# desA, Delta-9 fatty acid desaturase, DesA in Pseudomonas aeruginosa [Q9I6K4]

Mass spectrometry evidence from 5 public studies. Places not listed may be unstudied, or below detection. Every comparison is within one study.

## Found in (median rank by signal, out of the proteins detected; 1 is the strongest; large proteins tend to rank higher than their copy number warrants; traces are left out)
- cultured cells (Pseudomonas aeruginosa with Pseudomonas phage phiKZ): #1600 of 3300 (1 study)
- cultured cells (Pseudomonas aeruginosa with Pseudomonas phage WCHPA-P1): #1700 of 3400 (1 study)
- cultured cells: #2100 of 3600 (4 studies, 1800 to 2500)